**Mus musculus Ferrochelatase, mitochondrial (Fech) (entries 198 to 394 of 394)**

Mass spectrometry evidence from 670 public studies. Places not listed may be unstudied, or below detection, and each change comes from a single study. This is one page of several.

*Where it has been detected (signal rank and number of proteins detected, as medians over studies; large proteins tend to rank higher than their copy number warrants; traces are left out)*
- oocytes	#2100 of 3700 (3 studies, 1600 to 2100)
- B cells	#2900 of 6800 (2 studies, 2600 to 3200)
- immortalized bone marrow-derived macrophages	#2500 of 4800 (4 studies, 2000 to 3000)
- preMegE bone marrow progenitors	#2300 of 4200 (1 study)
- colon	#2800 of 6100 (6 studies, 930 to 3500)
- AML cells	#2700 of 5600 (1 study)
- intestinal organoids	#2700 of 5300 (2 studies, 2600 to 2800)
- spleen B cells	#2800 of 5900 (2 studies, 2700 to 2900)
- dentate gyrus granule cell layer	#2300 of 3700 (1 study)
- pancreatic cancer cells	#3100 of 7100 (1 study)
- BMA3.1A7 cells	#2800 of 5500 (1 study)
- immortalized macrophages	#2600 of 4900 (1 study)
- 3T3-L1 adipocytes	#2000 of 3000 (1 study)
- marginal zone B cells	#2600 of 4900 (1 study)
- splenic marginal zone B cells	#2700 of 4900 (1 study)
- ileum	#3000 of 6100 (1 study)
- lung tumor	#2900 of 5500 (1 study)
- embryo head	#3300 of 7400 (1 study)
- bone marrow neutrophils	#2300 of 3400 (1 study)
- ML-1 cells	#3300 of 7000 (1 study)
- osteoclasts	#2300 of 3400 (1 study)
- thymus	#3500 of 7900 (2 studies, 3000 to 4000)
- blood progenitor cells	#3600 of 8300 (1 study)
- posterior presomitic mesoderm	#3400 of 7400 (1 study)
- lung adenocarcinoma cells	#3000 of 5500 (1 study)
- spinal cord macrophages	#3700 of 8400 (1 study)
- Paneth cells (Mus musculus with Salmonella enterica)	#2800 of 4600 (1 study)
- Paneth cells	#2800 of 4600 (1 study)
- LM3 cells	#3100 of 5800 (1 study)
- anterior presomitic mesoderm	#3600 of 7500 (1 study)
- blood basophils	#2600 of 3700 (1 study)
- hematopoietic progenitor cells	#3400 of 6600 (1 study)
- blood myeloid cells	#3300 of 6000 (1 study)
- bone marrow inflammatory monocytes	#3500 of 6700 (1 study)
- pancreatic epithelial cells	#3200 of 5400 (1 study)
- embryonic stem cells	#3200 of 5300 (11 studies, middle half 2900 to 3500)
- E0771 cells	#3400 of 6000 (1 study)
- CGR8 cells	#3500 of 6000 (1 study)
- Hoxb8 progenitor cells	#3100 of 4800 (1 study)
- mast cells	#3700 of 6600 (1 study)
- Th2 cells	#3900 of 7200 (2 studies, 2900 to 4900)
- hippocampal graft (Homo sapiens with Mus musculus)	#4100 of 7600 (1 study)
- neuroblastoma tumor	#4400 of 8200 (2 studies, 3400 to 5300)
- CD8+ T cells	#4000 of 6900 (5 studies, 1800 to 4500)
- J774A.1 cells	#3700 of 5900 (1 study)
- somites	#4200 of 7500 (1 study)
- MH22a cells	#3900 of 6300 (1 study)
- BV-2 cells	#4200 of 7100 (2 studies, 4000 to 4300)
- midbrain	#3500 of 5100 (1 study)
- embryonic cerebral cortex	#3900 of 6200 (2 studies, 3700 to 4200)
- MutuDC cells	#4000 of 6400 (1 study)
- B16 cells	#3900 of 5600 (1 study)
- Th17 cells	#4000 of 6000 (1 study)
- mammary xenograft tumor (Homo sapiens with Mus musculus)	#4900 of 8300 (1 study)
- lymph node T cells	#4600 of 7000 (1 study)

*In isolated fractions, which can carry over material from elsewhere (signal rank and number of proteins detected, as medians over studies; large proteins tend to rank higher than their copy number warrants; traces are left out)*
- liver, nuclear extract	#390 of 6500 (1 study)
- skeletal muscle, mitochondria	#160 of 800 (2 studies, 150 to 160)
- liver, mitochondria	#280 of 1800 (8 studies, middle half 240 to 330)
- kidney, mitochondria	#240 of 1100 (2 studies, 210 to 260)
- brown adipose tissue, mitochondria	#390 of 2600 (2 studies, 280 to 510)
- brown adipocytes, mitochondria	#440 of 3200 (1 study)
- heart, membranes	#480 of 3800 (2 studies, 340 to 630)
- liver, cytoplasm	#650 of 6600 (1 study)
- kidney, nuclear extract	#700 of 7200 (1 study)
- heart, mitochondria	#300 of 1300 (8 studies, middle half 210 to 360)
- cerebral cortex, synaptic fraction	#340 of 1700 (1 study)
- brain, mitochondria	#450 of 2700 (2 studies, 390 to 510)
- tail tendon, soluble fraction	#480 of 2600 (1 study)
- striatum, synaptic membranes	#530 of 3000 (1 study)
- kidney tubular epithelial cells, mitochondria	#380 of 1400 (1 study)
- striatum, synaptosomes	#990 of 7800 (1 study)
- cerebral cortex, synaptosomes	#910 of 6400 (2 studies, 770 to 1100)
- spleen, integral membranes	#560 of 2200 (1 study)
- GT1-7 cells, light organelle pellet	#720 of 3500 (1 study)
- GT1-7 cells, mitochondria	#720 of 3400 (1 study)
- brain and spinal cord, myelin	#830 of 4400 (1 study)
- synaptosomes	#700 of 3000 (1 study)
- hippocampus, synaptosomes	#880 of 4800 (5 studies, 400 to 990)
- cerebral cortex, synaptoneurosomes	#970 of 5500 (2 studies, 640 to 1300)
- kidney, extracted fraction	#640 of 2300 (1 study)
- brain microvessels, microvascular fragments	#1300 of 9100 (1 study)
- primary hepatocytes, insoluble fraction	#640 of 2200 (1 study)
- brain, membranes	#900 of 3900 (3 studies, 840 to 1000)
- liver, membranes	#890 of 3500 (1 study)
- cortical neuron soma, soma	#1200 of 5800 (1 study)
- skeletal muscle, soluble fraction	#900 of 3100 (1 study)
- retina, membranes	#1100 of 4200 (1 study)
- heart left ventricle, soluble fraction	#1000 of 3800 (1 study)
- gastrocnemius muscle, soluble fraction	#1100 of 4300 (1 study)
- C2C12 cells, cytoplasm	#1500 of 6900 (1 study)
- brain, synaptoneurosomes	#1200 of 4300 (1 study)
- inferior colliculus, synaptosome-enriched P2 fraction	#1300 of 4700 (1 study)
- lung, nuclear extract	#1700 of 7400 (1 study)
- gonadal white adipocytes, culture medium	#2000 of 6900 (1 study)

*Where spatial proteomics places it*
- mitochondrion	cortical neurons, kidney, liver, tibialis anterior muscle, E14TG2a cells

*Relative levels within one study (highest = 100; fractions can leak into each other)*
- liver mitochondria 100, kidney mitochondria 53, heart mitochondria 40, brown adipose tissue mitochondria 28
- left ventricle 100, right ventricle 87, right atrium 53, left atrium 50
- liver 100, kidney 67, brain 55
- kidney 100, lung 46, spleen 19, thymus 8
- cultured microglia 100, microglia 83, BV-2 cells 13
- liver 100, kidney 72, brain 49
- spleen 100, bone marrow 94, skeletal muscle 80, kidney 79, down to lung 22
- fractions of neural stem cells: nucleus 100, whole 73, cytosol 23
- fractions of 4T1 cells: blebbisomes 100, motile vesicles 87, 2800 g pellet 49, large extracellular vesicles 19

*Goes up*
- MYCi361 vs untreated, both activated — primary B cells from mouse lymph nodes — 1.9× (n=3)
- 4 weeks vs 1 week of age — brain of C57BL/6J mice — 2.7× (n=9)
- Beng50 vs untreated, wild-type cells — cultured mouse cells with wild-type ZNG1 — 1.7× (n=4)
- CYLD-deficient vs wild-type, day 3 of reprogramming — mouse embryonic fibroblasts and early iPSC colonies during reprogramming with Yamanaka factors — 1.7× (n=3)
- Clpp knockout plus Lonp1 knockdown vs control — immortalized mouse embryonic fibroblasts — 1.9× (n=3)
- Lonp1 siRNA knockdown vs non-targeting siRNA, both in Clpp knockout cells — immortalized mouse embryonic fibroblasts — 1.9× (n=3)
- 4 weeks vs 1 week of age — kidney of C57BL/6J mice — 2.8× (n=10)
- NPLC0393 vs no NPLC0393, both with CCl4 — liver of male C57BL/6 mice — 1.4× (n=3)
- 4 weeks vs 1 week of age — liver of C57BL/6J mice — 1.6× (n=10)
- Suox knockout vs wild type — liver of mice — 1.7× (n=5)
- 32 °C vs 37 °C, both in 350 mOsm/l medium — quiescent primary lung fibroblasts from mice, grown to confluence in culture — 1.7× (n=2)
- tirapazamine-resistant subline (kept in 5 µM tirapazamine) vs parental line — mouse MH22a hepatoma cells — 1.7× (n=3)
- 4F mini-oocytes (day 21) vs in vivo fully grown oocytes — oocyte-like cells (mini-oocytes) induced in culture from mouse embryonic stem cells vs fully grown oocytes collected from ovaries of mice — 4.2× (n=3)
- 8F mini-oocytes (day 21) vs in vivo fully grown oocytes — oocyte-like cells (mini-oocytes) induced in culture from mouse embryonic stem cells vs fully grown oocytes collected from ovaries of mice — 3.2× (n=3)
- valinomycin with oleic acid vs valinomycin alone — mouse NIH-3T3 fibroblasts — quantified only in Valinomycin + oleic acid (n=3)
- overfeeding-induced obesity vs ad libitum obesity — conditioned medium from ex vivo cultured perigonadal adipose tissue of adult male C57BL/6J mice — 1.7× (n=5)
- 24 h 2D culture of primary hepatocytes vs whole liver — primary hepatocytes isolated from liver of adult male C57BL/6NTac mice and 2D-cultured vs liver of adult male C57BL/6NTac mice — 3.1× (n=8)
- Mov10l1 conditional knockout vs littermate control — testes of adult mice — 1.5× (n=5)

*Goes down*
- Lactobacillus reuteri lysate vs untreated, day 2 of differentiation — 3T3-L1 adipocytes differentiated in culture — 1.6× (n=4)
- LPS + IL-4 stimulation vs naive — primary B cells from mouse lymph nodes, activated in culture — 4.2× (n=3)
- activated vs naive — primary B cells from mouse lymph nodes — 3.2× (n=3)
- LPS and IL-4 (24 h) vs naive — CD19+ B cells sorted from lymph nodes of adult C57BL/6 mice — 2.2× (n=3)
- anti-CD40 (40 h) vs naive — B cells purified from lymph nodes of adult C57BL/6 mice — 1.6× (n=3)
- anti-CD40 + IL-4 (40 h) vs naive — B cells purified from lymph nodes of adult C57BL/6 mice — 3.1× (n=3)
- anti-IgM (40 h) vs naive — B cells purified from lymph nodes of adult C57BL/6 mice — 2.7× (n=3)
- anti-IgM + anti-CD40 (40 h) vs naive — B cells purified from lymph nodes of adult C57BL/6 mice — 3.1× (n=3); this study has 2 more such comparisons
- adenine-induced chronic kidney disease vs control diet, both vehicle-treated — tibial bone marrow of adult male C57BL/6JCrl mice — 1.5× (n=5)
- cold (6 °C) for 7 days vs thermoneutrality (30 °C) — crude mitochondrial fraction from brown adipose tissue of adult mice — 1.6× (n=3)
- germline Ucp1 knockout vs wild type — brown adipose tissue of adult mice — 1.7× (n=8)
- CD3/CD28 activation for 48 h vs non-stimulated, empty vector — primary CD4+ T cells from mice transduced with an empty vector — 1.8× (n=4)
- CD3/CD28 stimulation for 48 h vs not stimulated, Foxk1 knockout — CD8+ T cells from wild-type mice — 2.6× (n=4)
- Citrobacter rodentium infection (14 days) vs uninfected, in epithelial Dhps-deleted mice — isolated colonic epithelial cells of mice — 2.7× (n=3)
- wild-type C. rodentium-attached cells (6 dpi) vs uninfected — EpCAM+ colonic epithelial cells sorted from distal colon of C57BL/6 mice — 1.7× (n=3)
- CRM12 C. rodentium-attached cells (6 dpi) vs uninfected — EpCAM+ colonic epithelial cells sorted from distal colon of C57BL/6 mice — 1.5× (n=3)
- serum/LIF steady state vs 2iL ground state — mouse E14Tg2a embryonic stem cells — quantified only in 2iL ground state (n=3)
- 96 h vs 0 h — mouse embryonic stem cell-derived gastruloids — 2.1× (n=3)
- medium from Atg7 knockout adipocytes vs medium from wild type adipocytes, both on high-fat diet — medium conditioned for 24 h by gonadal white adipose tissue adipocytes from high-fat-diet-fed mice — 2× (n=4)
- Ssbp1 knockout vs control — ultrapure mitochondria isolated from hearts of 17-week-old mice — 1.5× (n=5)
- heterozygous Chchd10 mutant knock-in vs wild type — heart tissue of mice — 1.6× (n=4)
- Tfam knockout vs control — Percoll-purified mitochondria from hearts of mice — 2.3× (n=2)
- Mterf4 knockout vs control — Percoll-purified mitochondria from hearts of mice — 2.2× (n=4)
- Lrpprc knockout vs control — Percoll-purified mitochondria from hearts of mice — 1.7× (n=3)
- AAV wild-type Rbm20 vs PBS, in wild-type mice — hearts of mice — 1.3× (n=4)
- Rbm20-R636Q homozygous (DCM) vs wild type, both given PBS — hearts of mice — 1.7× (n=4)
- Rbm20 P635L knock-in vs wild type — NP-40 soluble fraction of left ventricles of 14-17 week old mice — 1.8× (n=6)
- Rbm20 R636Q knock-in vs wild type — NP-40 soluble fraction of left ventricles of 14-17 week old mice — 1.6× (n=6)
- Pam3CSK4 (100 ng/mL, 6 h) vs untreated — immortalized bone-marrow-derived macrophages from mice — 4.4× (n=3)
- extracellular Kdo2-lipid A (1 ng/mL, 24 h) vs untreated — immortalized bone-marrow-derived macrophages from mice — 4× (n=3)
- Pam3CSK4 priming then transfected Kdo2-lipid A vs untreated — immortalized bone-marrow-derived macrophages from mice — 2.1× (n=3)
- Pam3CSK4 priming then transfected lipid IVa vs untreated — immortalized bone-marrow-derived macrophages from mice — 4.6× (n=3)
- LPS (24 h) vs untreated — immortalized mouse macrophages (wild type) — 1.7× (n=3)
- LPS (6 h) vs untreated, in MARCKS knockout cells — immortalized mouse macrophages with CRISPR MARCKS knockout — 1.6× (n=3)
- wild-type Citrobacter rodentium infection vs uninfected — intestinal epithelial cells isolated from the colon of mice — 1.8× (n=2)
- unilateral ureteral obstruction vs sham operation — kidney of adult mice — 5.3× (n=5)
- postnatal day 1 vs embryonic day 15.5, wild type — whole lenses of postnatal day 1 C57BL/6J mice vs whole lenses of embryonic day 15.5 C57BL/6J mice — 1.8× (n=3)
- DEN-induced tumor vs nontumor tissue of DEN-treated mice — mitochondria isolated from liver of adult C3H/HeJ mice — 1.5× (n=9)
- CCl4 vs olive oil control — liver of male C57BL/6 mice — 1.4× (n=3)
- MYC-driven hepatocellular carcinoma (MYC on) vs normal liver (MYC off) — liver of LAP-tTA/tetO-MYC mice — 1.9× (n=9)
- Neisseria OMVs (50 µg/mL, 24 h) vs PBS — mouse macrophages in culture — 2.1× (n=3)
- day 21 vs day 7 of osteogenic differentiation — matrix vesicles isolated from extracellular matrix of MC3T3-E1 mouse osteoblast cultures — 2.7× (n=3)
- monocytic MDSC vs TAM — purified monocytic myeloid-derived suppressor cells differentiated ex vivo from bone marrow of C57BL/6 mice vs ex vivo differentiated bone marrow-derived myeloid cells of C57BL/6 mice cultured in B16F0-MCSF conditioned medium — 15× (n=3)
- bafilomycin A1 vs mock — MutuDC dendritic cell line from mouse — 1.9× (n=3)
- postnatal day 15 vs day 10 — oocytes isolated from mouse ovaries — 2.5× (n=6)
- IFN-γ and LPS (24 h) vs untreated — mouse RAW264.7 macrophage cell line — 2.1× (n=3, technical repeats)
- Pkp2 conditional knockout vs control — right ventricle of mice — 1.3× (n=5)
- 4 weeks vs 1 week of age — spleen of C57BL/6J mice — 2× (n=10)
- 8 weeks vs 4 weeks of age — spleen of C57BL/6J mice — 2.4× (n=10)

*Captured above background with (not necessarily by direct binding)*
- Twinkle-APEX2 vs empty vector — APEX2 proximity-labelling streptavidin pull-downs from mouse C2C12 myoblasts — quantified only in Twinkle-APEX2 (n=3)
- Twinkle-K320E-APEX2 vs empty vector — APEX2 proximity-labelling streptavidin pull-downs from mouse C2C12 myoblasts — quantified only in K320E-APEX2 (n=3)
- photocatalyst CAT-S labeling vs no-catalyst control — streptavidin pull-downs of mitochondrial proximity-labeled proteins from dissociated kidney cells of healthy C57BL/6 mice — 3.1× (n=3)
- GST-Zfp697 pull-down vs GST alone — GST pull-downs from nuclear extracts of livers of adult male C57BL/6N mice — quantified only in GST-Zfp697 (n=3)

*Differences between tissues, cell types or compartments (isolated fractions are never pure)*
- MoVes vs large EVs — extracellular vesicles from mouse 4T1 breast cancer cells — 4× higher (n=3)
- cerebellum vs hippocampus, males — Mus musculus synaptic membranes — 2.2× lower (n=4)
- GFP-positive interneurons vs GFP-negative cells, both sham — Mus musculus — 2.1× lower (n=6)
- heart vs skeletal muscle mitochondria, fed — Mus musculus mitochondria — 3× lower (n=5)
- kidney vs liver — Mus musculus mitochondria — 1.7× lower (n=5)
- kidney vs brain — Mus musculus — 1.4× higher (n=2)
- kidney vs liver, ZT4 — Mus musculus nuclear extract — 1.9× lower (n=3)
- kidney vs liver, ZT10 — Mus musculus nuclear extract — 1.9× lower (n=3)
- abscess vs cortex, 4 days post infection — Mus musculus — quantified only in Cortex 4 dpi (n=3)
- left atrium vs left ventricle — heart tissue of mice — 2× lower (n=3)
- liver vs heart — Mus musculus mitochondria — 2.5× higher (n=5)
- liver vs brain — Mus musculus — 1.8× higher (n=2)
- liver vs brain — Mus musculus — 2× higher (n=2)
- lung vs kidney — Mus musculus — 2.4× lower (n=3)
- lung vs liver, ZT7 — Mus musculus nuclear extract — 4.7× lower (n=3)
- lung vs liver, ZT10 — Mus musculus nuclear extract — 8.1× lower (n=3)
- nucleus vs cytosol — mouse neural stem cells — 3.9× higher (n=4)
- sorted mast cells vs total peritoneal exudate cells — Mus musculus — 3.6× higher (n=6)
- pDC vs cDC1 — Mus musculus — 1.6× lower (n=4)
- preCFU-E vs preMegE, both wild type — Mus musculus — 1.7× higher (n=3)
- right atrium vs right ventricle — heart tissue of mice — 1.7× lower (n=3)
- thymus vs spleen — Mus musculus — 2.6× lower (n=3)